**XP_020934718.1, 2-oxoglutarate dehydrogenase, mitochondrial isoform X1 in Sus scrofa**

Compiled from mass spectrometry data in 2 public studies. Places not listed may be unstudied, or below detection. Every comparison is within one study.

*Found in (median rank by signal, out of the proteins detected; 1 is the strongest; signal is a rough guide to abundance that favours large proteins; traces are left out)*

- heart  rank 73 of 1300 (2 studies, 55 to 91)
- skeletal muscle (thigh)  rank 140 of 1700 (1 study)
- skeletal muscle (upper arm)  rank 160 of 1600 (1 study)